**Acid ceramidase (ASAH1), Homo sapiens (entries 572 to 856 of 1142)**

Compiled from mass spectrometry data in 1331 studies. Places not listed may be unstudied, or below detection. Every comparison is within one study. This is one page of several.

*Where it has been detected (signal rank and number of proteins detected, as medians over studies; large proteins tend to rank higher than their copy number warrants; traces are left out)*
  RERF-LC-KJ cells  rank 1600 of 3300 (1 study)
  GSC456 glioblastoma stem cells  rank 2400 of 7000 (1 study)
  AMO-1 cells  rank 2100 of 5300 (1 study)
  Kasumi-1 cells  rank 1900 of 4500 (3 studies, 1500 to 2300)
  U2OS cells  rank 2400 of 6600 (13 studies, middle half 2200 to 3100)
  HFFF-TERT fibroblasts  rank 2400 of 6900 (2 studies, 2300 to 2500)
  A549 cells (Homo sapiens with Influenza A virus)  rank 2500 of 7100 (4 studies, 1800 to 2600)
  urothelial tumoroids  rank 1800 of 3800 (1 study)
  HT-1080 cells  rank 2700 of 8200 (3 studies, 2200 to 4400)
  conventional CD4+ T cells  rank 1600 of 3000 (1 study)
  Huh7 cells (Homo sapiens with MERS coronavirus)  rank 2400 of 6900 (1 study)
  aortic endothelial cells  rank 2700 of 8600 (1 study)
  aortic smooth muscle cells  rank 2200 of 5300 (1 study)
  OCI-AML5 cells  rank 2300 of 5900 (1 study)
  Huh7 cells (Homo sapiens with Severe acute respiratory syndrome coronavirus 2)  rank 2600 of 7600 (1 study)
  THP-1 macrophages (Homo sapiens with Vaccinia virus)  rank 2500 of 7200 (1 study)
  LPS141 cells  rank 2400 of 6600 (1 study)
  2102Ep cells  rank 1700 of 3200 (1 study)
  skeletal muscle myotubes  rank 1700 of 3400 (2 studies, 1600 to 1900)
  RCC4 cells  rank 2400 of 6300 (1 study)
  MO3.13 cells  rank 1500 of 2400 (2 studies, 1100 to 1800)
  oocytes  rank 1300 of 1900 (1 study)
  Ewing sarcoma cells  rank 2600 of 7300 (1 study)
  HGEK-16 gingival keratinocytes (Homo sapiens with Aggregatibacter actinomycetemcomitans)  rank 1700 of 3300 (1 study)
  SK-HEP-1 cells  rank 1800 of 3600 (1 study)
  cancer cell lines  rank 2500 of 6900 (2 studies, 1900 to 3200)
  HEK293 cells  rank 2500 of 6700 (34 studies, middle half 1900 to 3000)
  mammary epithelial and breast cancer cell lines  rank 2000 of 4300 (1 study)
  Ewing sarcoma xenograft tumors (Homo sapiens with Mus musculus)  rank 2300 of 5600 (1 study)
  JeKo-1 cells  rank 2300 of 5500 (1 study)
  WM-266-4 cells  rank 1500 of 2500 (1 study)
  SUM159PT cells  rank 2400 of 6000 (2 studies, 1900 to 2900)
  GP2d cells  rank 2400 of 6200 (1 study)
  glioblastoma tumor  rank 1700 of 3100 (1 study)
  MKL-1 cells (Homo sapiens with Merkel cell polyomavirus)  rank 1900 of 3900 (1 study)
  LNCaP AI cells  rank 2600 of 6700 (1 study)
  SK-N-SH cells (Homo sapiens with Japanese encephalitis virus)  rank 1800 of 3200 (1 study)
  OKF6/TERT1 cells  rank 2000 of 4100 (1 study)
  Caco-2 cells (Homo sapiens with Severe acute respiratory syndrome coronavirus 2)  rank 2300 of 5200 (3 studies, 1200 to 2600)
  HGEK-16 gingival keratinocytes (Homo sapiens with Aggregatibacter aphrophilus with Aggregatibacter actinomycetemcomitans)  rank 1800 of 3300 (1 study)
  urothelial tumor cells  rank 1900 of 3700 (1 study)
  SW620 cells  rank 2600 of 6800 (3 studies, 2200 to 2700)
  Ramos cells  rank 2400 of 5500 (4 studies, 2200 to 2600)
  SK-N-SH cells (Homo sapiens with West Nile virus)  rank 1800 of 3200 (1 study)
  HGEK-16 gingival keratinocytes (Homo sapiens with Aggregatibacter aphrophilus)  rank 1800 of 3300 (1 study)
  OCI cells  rank 1700 of 2900 (1 study)
  OE33 cells  rank 2200 of 4600 (2 studies, 1800 to 2600)
  trophectoderm stem cells  rank 1800 of 3000 (1 study)
  iPS cells  rank 2700 of 7100 (2 studies, 2400 to 3000)
  CuFi-5 cells  rank 1900 of 3700 (1 study)
  pluripotent stem cell-derived neurons  rank 2100 of 4100 (1 study)
  BT12 cells  rank 1600 of 2400 (1 study)
  foreskin fibroblasts  rank 1800 of 3000 (3 studies, 890 to 1800)
  HFF cells infected with parasites (Toxoplasma gondii with Homo sapiens)  rank 2100 of 4000 (1 study)
  HPAF-II cells  rank 2300 of 4900 (1 study)
  HFFF-TERT fibroblasts (Homo sapiens with Vaccinia virus)  rank 2700 of 6900 (2 studies, 2500 to 3000)
  451Lu cells  rank 2100 of 4000 (1 study)
  CD4+ T cells  rank 2900 of 7700 (3 studies, 1300 to 3100)
  trophectoderm-like cells  rank 3100 of 8600 (1 study)
  HGEK-16 gingival keratinocytes  rank 1800 of 3100 (1 study)
  HAP1 cells  rank 2800 of 7100 (10 studies, middle half 2600 to 3000)
  placenta barrier model  rank 2800 of 7000 (1 study)
  U1 cells (Homo sapiens with Human immunodeficiency virus 1)  rank 2700 of 6400 (1 study)
  adipose-derived stem cells  rank 1900 of 3100 (1 study)
  HCT116 cells  rank 2600 of 6100 (22 studies, middle half 2200 to 3200)
  naive T cells  rank 2500 of 5400 (1 study)
  HEK293 Flp-In cells  rank 3100 of 8400 (1 study)
  induced regulatory T cells  rank 2000 of 3500 (1 study)
  bone marrow stromal stem cells  rank 2100 of 3700 (1 study)
  BT-549 cells  rank 2600 of 5900 (2 studies, 1900 to 3300)
  DKFZ-BT66 cells  rank 2600 of 5700 (1 study)
  ventricular zone  rank 1700 of 2600 (1 study)
  KG-1a cells  rank 2600 of 6000 (1 study)
  DU145 cells  rank 2700 of 6200 (2 studies, 2400 to 3000)
  THP-1 cells  rank 2600 of 5900 (9 studies, middle half 1000 to 3000)
  A431 cells  rank 3100 of 7900 (3 studies, 2700 to 3500)
  induced pluripotent stem cells  rank 3000 of 7700 (15 studies, middle half 2300 to 3400)
  T-REx-293 cells  rank 2900 of 7100 (2 studies, 1900 to 3900)
  NCI-H838 cells  rank 2000 of 3100 (1 study)
  MDA-MB-231 cells  rank 2600 of 5700 (21 studies, middle half 2000 to 2800)
  PeTa cells  rank 2100 of 3700 (1 study)
  BJ-5ta cells  rank 2800 of 6400 (1 study)
  SW480 cells  rank 2900 of 6900 (7 studies, 1700 to 3500)
  Caco-2 cells  rank 2500 of 4900 (6 studies, 930 to 3300)
  HL-60 cells  rank 2700 of 5700 (3 studies, 2000 to 3400)
  Flp-In 293 cells  rank 3100 of 7700 (1 study)
  HPNE cells  rank 2500 of 4900 (1 study)
  iPSC-derived cardiomyocyte differentiation culture  rank 2400 of 4400 (1 study)
  umbilical vein endothelial cells  rank 2700 of 5600 (4 studies, 1400 to 3800)
  hTERT RPE-1 cells  rank 3200 of 7800 (2 studies, 2700 to 3600)
  LP-1 cells  rank 3300 of 8100 (1 study)
  embryonic stem cells  rank 3100 of 7200 (5 studies, 2000 to 5600)
  IMR-90 cells  rank 3100 of 7500 (1 study)
  H1299 cells  rank 3200 of 7500 (2 studies, 2100 to 4200)
  RPTEC/TERT1 cells  rank 2100 of 3300 (2 studies, 1800 to 2400)
  A549 cells (Homo sapiens with Influenza B virus)  rank 2700 of 5300 (1 study)
  MUTZ-3 cells  rank 2400 of 4200 (1 study)
  OVCAR-8 cells  rank 2900 of 6000 (1 study)
  A375R cells  rank 2800 of 5600 (1 study)
  A673 cells  rank 2900 of 5900 (2 studies, 2600 to 3100)
  thymus  rank 2100 of 3100 (1 study)
  OVSAHO cells  rank 2700 of 5000 (1 study)
  N/TERT keratinocytes  rank 2600 of 4700 (1 study)
  ML-2 cells  rank 2900 of 5800 (1 study)
  PNT1A cells  rank 2800 of 5300 (1 study)
  NT2-D1 cells  rank 2600 of 4800 (1 study)
  NCI-H1975 cells  rank 2800 of 5500 (2 studies, 1900 to 3800)
  COR-L24 cells  rank 3500 of 8500 (1 study)
  IGROV1 cells  rank 2700 of 5200 (1 study)
  NCI-H292 cells  rank 3000 of 6000 (1 study)
  activated CD4+ T cells  rank 2300 of 3400 (1 study)
  LM2 cells  rank 3300 of 7400 (1 study)
  cultured breast cell line  rank 3200 of 6900 (1 study)
  HEK293T cells  rank 3000 of 6200 (23 studies, middle half 2400 to 3700)
  OCI-AML2 cells  rank 2800 of 5200 (2 studies, 2800 to 2900)
  A549-hACE2 cells  rank 3200 of 6700 (1 study)
  MDA-MB-231-LM2 cells  rank 2900 of 5600 (1 study)
  SK-N-BE(2) cells  rank 3100 of 6600 (2 studies, 3100 to 3200)
  1321N1 cells  rank 4000 of 11000 (1 study)
  meibomian gland carcinoma cells  rank 2400 of 3800 (1 study)
  293T cells  rank 3400 of 7600 (1 study)
  embryoid bodies  rank 3300 of 7200 (1 study)
  HaCaT cells (Homo sapiens with Human alphaherpesvirus 1)  rank 3200 of 6600 (1 study)
  OECM-1 cells  rank 3200 of 6700 (1 study)
  NCI-H2030 cells  rank 3000 of 5600 (2 studies, 2700 to 3200)
  SNU-423 cells  rank 3200 of 6600 (1 study)
  SK-MEL-147 cells  rank 3500 of 8000 (1 study)
  293T cells (Homo sapiens with Severe acute respiratory syndrome coronavirus 2)  rank 3500 of 7600 (1 study)
  RKO cells  rank 3400 of 7300 (3 studies, 3100 to 3900)
  HBEC3-KT cells  rank 2700 of 4600 (1 study)
  1BR3-hTERT cells  rank 3500 of 7400 (1 study)
  BeWo b30 cells  rank 2300 of 3300 (1 study)
  Huh1 cells  rank 3100 of 5900 (2 studies, 2500 to 3700)
  WaGa cells (Homo sapiens with Merkel cell polyomavirus)  rank 2600 of 4200 (1 study)
  QBI-293 cells  rank 3400 of 7000 (1 study)
  HMy2.C1R cells  rank 3600 of 7700 (1 study)
  KM12L4a cells  rank 3100 of 5600 (1 study)
  pancreatic cancer cells  rank 2600 of 4000 (1 study)
  A549-hACE2 cells (Homo sapiens with Severe acute respiratory syndrome coronavirus 2)  rank 3400 of 6700 (1 study)
  HEK293A cells  rank 2800 of 4400 (1 study)
  T2 cells  rank 2900 of 4700 (1 study)
  SK-N-BE(2) cells (Homo sapiens with Human alphaherpesvirus 3)  rank 3200 of 5600 (1 study)
  fibroblasts (Homo sapiens with Murine respirovirus)  rank 3700 of 7300 (1 study)
  A375 cells  rank 3300 of 5900 (10 studies, middle half 2900 to 3800)
  A549-ACE2 cells  rank 3300 of 5700 (3 studies, 2400 to 3500)
  osteoblasts  rank 3700 of 7100 (1 study)
  A549-ACE2 cells (Homo sapiens with Severe acute respiratory syndrome coronavirus 2)  rank 3300 of 5700 (3 studies, 2600 to 3700)
  RC-K8 cells  rank 3900 of 7800 (1 study)
  DKFZ-BT40 cells  rank 3400 of 5600 (1 study)
  HUVEC-CS cells  rank 3500 of 5900 (1 study)
  SEM cells  rank 4100 of 8100 (1 study)
  A549-ACE2 cells (Homo sapiens with Severe acute respiratory syndrome-related coronavirus)  rank 3500 of 5700 (1 study)
  Huh7 xenograft tumor (Homo sapiens with Mus musculus)  rank 3100 of 4400 (1 study)
  AC16 cells  rank 3700 of 6500 (2 studies, 3100 to 4300)
  SD-1 cells  rank 3500 of 5700 (1 study)
  SW1463 cells  rank 4300 of 8600 (1 study)
  HLE-B3 cells  rank 3200 of 4600 (1 study)
  OCI-Ly1 cells  rank 4300 of 7900 (1 study)
  PSN1 cells  rank 4500 of 8900 (1 study)
  brain endothelial cells  rank 4500 of 8500 (1 study)
  colon cancer cells  rank 3800 of 6100 (1 study)
  BLM cells  rank 4300 of 7700 (1 study)
  KM12 cells  rank 4100 of 6700 (1 study)
  SaOS-2 cells  rank 4200 of 7000 (1 study)
  PEO1 cells  rank 4000 of 6300 (1 study)
  OV231 cells  rank 4300 of 7200 (1 study)
  DAOY cells  rank 4200 of 7000 (1 study)
  HEK293T cells (Homo sapiens with Severe acute respiratory syndrome coronavirus 2)  rank 3700 of 5200 (1 study)
  pluripotent stem cells  rank 3800 of 5600 (1 study)
  brain microvascular endothelial cells  rank 4200 of 6500 (2 studies, 3700 to 4700)
  Panc-1 cells  rank 4300 of 6600 (3 studies, 3400 to 4500)
  mesangial cells  rank 4400 of 6800 (1 study)
  giant cell tumor of bone cells  rank 4700 of 7000 (1 study)
  lymphoma cell lines  rank 6000 of 9100 (1 study)

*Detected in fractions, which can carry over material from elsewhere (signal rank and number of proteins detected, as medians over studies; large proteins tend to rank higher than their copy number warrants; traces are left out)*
  A549 cells, late endosomes (Homo sapiens with Influenza A virus)  rank 25 of 7200 (1 study)
  K562 cells, lysosomes  rank 22 of 3700 (1 study)
  substantia nigra, neuromelanin granules  rank 23 of 1800 (1 study)
  substantia nigra pars compacta, neuromelanin granules  rank 39 of 1200 (1 study)
  nasal epithelial cells, mucus  rank 110 of 4000 (1 study)
  metastatic melanoma tissue, extracellular vesicles  rank 140 of 6000 (1 study)
  lung, soluble fraction  rank 88 of 2300 (1 study)
  HEK293T cells, lysosomes  rank 100 of 2700 (1 study)
  bronchial epithelial cells, mucus  rank 140 of 4000 (1 study)
  IGR37 cells, insoluble secretome fraction  rank 47 of 420 (1 study)
  K562 cells, lysosomal insoluble fraction  rank 140 of 3600 (1 study)
  retinal pigment epithelium, mitochondria-enriched fraction  rank 170 of 4100 (1 study)
  IMR-90 cells, lysosomes  rank 96 of 1300 (1 study)
  A549 cells, early endosomes (Homo sapiens with Influenza A virus)  rank 240 of 7400 (1 study)
  bronchoalveolar lavage fluid, depleted of abundant proteins  rank 120 of 1700 (1 study)
  lung, extracellular vesicles  rank 130 of 1800 (1 study)
  urine, extracellular vesicles  rank 100 of 1100 (11 studies, middle half 80 to 190)
  KM12L4a cells, culture medium  rank 180 of 2700 (1 study)
  HT-1197 cells, amyloid fraction  rank 130 of 1500 (1 study)
  skin, amyloid fibril extract  rank 150 of 1900 (1 study)
  spinal cord, synaptoneurosomes  rank 270 of 5500 (1 study)
  lung, insoluble fraction  rank 150 of 1400 (1 study)
  circulating angiogenic cells, culture medium  rank 140 of 1100 (1 study)
  substantia nigra, synaptosomes  rank 140 of 1100 (1 study)
  bronchial epithelial cells, apical secretome  rank 110 of 500 (1 study)
  colorectal cancer organoids, culture medium  rank 310 of 3700 (1 study)
  engineered vascular tissue, soluble extract  rank 470 of 8100 (1 study)
  LS1034 cells, culture medium  rank 400 of 5700 (1 study)
  Caco-2 cells, culture medium  rank 260 of 2200 (1 study)
  H3255 cells, culture medium  rank 170 of 840 (1 study)
  PANC-1 cells, culture medium  rank 210 of 1200 (1 study)
  brain microvessels, microvessels  rank 250 of 1600 (1 study)
  adipocytes, culture medium  rank 250 of 1600 (1 study)
  HepG2 cells, mitochondria  rank 260 of 1700 (1 study)
  myotubes, culture medium  rank 350 of 2500 (1 study)
  adipocytes, extracellular vesicles  rank 220 of 920 (1 study)
  RKO cells, culture medium  rank 340 of 2200 (1 study)
  AsPC-1 cells, culture medium  rank 280 of 1300 (1 study)
  NB-EBC1 cells, plasma membrane  rank 560 of 5000 (1 study)
  MHCC97L cells, culture medium  rank 270 of 1100 (1 study)
  cingulate gyrus, sarkosyl-insoluble fraction  rank 280 of 1100 (1 study)
  retina, lysis buffer extract  rank 570 of 4400 (1 study)
  IMR-5 cells, plasma membrane  rank 580 of 4500 (1 study)
  adipocytes, mitochondria  rank 390 of 2000 (1 study)
  K562 cells, mitochondria insoluble fraction  rank 460 of 2700 (1 study)
  LN-308 cells, culture medium  rank 290 of 1100 (1 study)
  pancreatic cancer cell lines, culture medium  rank 370 of 1800 (1 study)
  retina, RIPA buffer extract  rank 600 of 4600 (1 study)
  adipose-derived mesenchymal stromal cells, culture medium  rank 560 of 3700 (2 studies, 230 to 890)
  SH-SY5Y cells, plasma membrane  rank 630 of 4600 (1 study)
  ARPE-19 cells, late endosomes  rank 460 of 2400 (1 study)
  RT4 cells, amyloid fraction  rank 350 of 1300 (1 study)
  brain white matter, myelin  rank 650 of 4600 (1 study)
  MIA PaCa-2 cells, culture medium  rank 320 of 1100 (1 study)
  angular gyrus, Sarkosyl-soluble fraction  rank 630 of 4000 (1 study)
  appendix, lysosome-enriched fraction  rank 460 of 2100 (1 study)
  white matter, extracellular vesicles  rank 590 of 3500 (1 study)
  MDA-MB-231 cells, culture medium  rank 530 of 2800 (2 studies, 390 to 670)
  SK-N-BE(2)-C cells, plasma membrane  rank 710 of 4900 (1 study)
  LNCaP cells, extracellular vesicles  rank 660 of 3800 (1 study)
  fibroblasts, organelles  rank 900 of 6700 (1 study)
  K562 cells, mitochondria  rank 620 of 3100 (1 study)
  cerebral cortex, microvessels  rank 870 of 6100 (1 study)
  3D bone model, culture medium  rank 560 of 2300 (1 study)
  hippocampus, lysis buffer extract  rank 770 of 4300 (1 study)
  MCF7 cells, extracellular vesicles  rank 610 of 2600 (1 study)
  angular gyrus, sarkosyl-insoluble fraction  rank 1000 of 7500 (1 study)
  fibroblasts, organelles (Homo sapiens with Murine respirovirus)  rank 970 of 6700 (1 study)
  16HBE14o- cells, microvesicles (Homo sapiens with Mycobacteroides abscessus)  rank 810 of 4500 (1 study)
  liver, microsomes  rank 760 of 3800 (1 study)
  HEK293 cells, mitochondria  rank 730 of 3400 (3 studies, 620 to 760)
  blood plasma, depleted of abundant proteins  rank 800 of 3900 (2 studies, 670 to 930)
  16HBE14o- cells, microvesicles  rank 790 of 3800 (1 study)
  hippocampus, RIPA buffer extract  rank 830 of 4200 (1 study)
  SH-SY5Y cells, mitochondria  rank 720 of 3000 (1 study)
  pancreatic ductal adenocarcinoma cells, secretome  rank 750 of 3100 (1 study)
  cerebral cortex, synaptoneurosomes  rank 990 of 5400 (1 study)
  ARPE-19 cells, early endosomes  rank 690 of 2600 (1 study)
  P493-6 cells, membranes  rank 750 of 2700 (1 study)
  HCT116 cells, membranes  rank 890 of 3800 (1 study)
  U2OS cells, mitochondrial membranes  rank 920 of 3600 (1 study)
  HEK293F cells, microsomes  rank 920 of 3500 (1 study)
  liver, low-speed pellet  rank 940 of 3600 (1 study)
  HBEC34-KT cells, culture medium  rank 1100 of 5000 (1 study)
  NBL-S cells, plasma membrane  rank 1100 of 4800 (1 study)
  PC-3 cells, membranes  rank 1200 of 4600 (1 study)
  SK-N-AS cells, plasma membrane  rank 1200 of 4400 (1 study)
  NGP cells, plasma membrane  rank 1600 of 5500 (1 study)
  glioblastoma cells, mitochondria-associated membranes  rank 2000 of 7500 (1 study)
  IMR-90 cells, soluble fraction  rank 2100 of 7100 (1 study)

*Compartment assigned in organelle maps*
  lysosome  U2OS cells, Flp-In 293 cells, MRC-5 cells, fibroblasts, HFFF2 cells, liver, HEK293 cells, SGBS preadipocytes, CFBE41o- cells, A549 cells

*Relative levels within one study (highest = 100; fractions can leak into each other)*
  skin cancer cell lines 100, biliary tract cancer cell lines 87, endometrium cancer cell lines 66, prostate cancer cell lines 66, down to pleura cancer cell lines 20
  hCMEC/D3 cells plasma membrane 100, hCMEC/D3 cells crude membranes 97, HBMEC/ciB cells crude membranes 28, HBMEC/ciB cells plasma membrane 27
  SK-BR-3 cells 100, HCC1187 cells 79, LCC2 cells 61, MCF7 cells 58, down to BT-549 cells 25
  HCC1419 cells 100, T47D cells 49, BT-20 cells 26, MCF7 cells 21, down to SUM149PT cells 18
  SUM185PE cells 100, MDA-MB-453 cells 29, HCC1937 cells 25, MDA-MB-468 cells 24, down to BT-549 cells 12
  cortical neurons 100, induced pluripotent stem cells 6, neural progenitor cells 3
  Kupffer cells 100, hepatocytes 25, hepatic stellate cells 21, liver sinusoidal endothelial cells 7
  foreskin fibroblasts 100, embryoid bodies 45, induced pluripotent stem cells 42
  embryoid bodies 100, foreskin fibroblasts 84, embryonic stem cells 53
  embryoid bodies 100, foreskin fibroblasts 77, embryonic stem cells 48
  TOM-1 cells cell surface 100, RS4;11 cells cell surface 54, SEM cells cell surface 28, BV-173 cells cell surface 17, down to EBV B lymphoblastoid cells cell surface 17
  ME-1 cells 100, U-937 cells 97, MM1 cells 81, PL-21 cells 57, down to KG-1 cells 2
  SK-MEL-3 cells 100, SK-MEL-1 cells 56, SH-4 cells 31, G-361 cells 20, down to A375 cells 4
  Kasumi-10 cells 100, TALL-104 cells 91, COG-LL-355h cells 90, COG-LL-394h cells 69, down to ALL-SIL cells 12
  SU.86.86 cells 100, KYSE-270 cells 40, TT cells 33, COR-L24 cells 11
  NUGC cells 100, MKN cells 31
  iPSC-derived endothelial cells 100, induced pluripotent stem cells 38, HUVEC 21
  SK-N-AS cells 100, Jurkat cells 60, HEK293T cells 34, CAL-33 cells 28
  RPE1 cells 100, U2OS cells 94, HCT116 cells 60, HEK293T cells 57
  PLC/PRF/5 cells 100, HepG2 cells 69, SNU-387 cells 39, Huh7 cells 35, down to PH5CH hepatocytes 7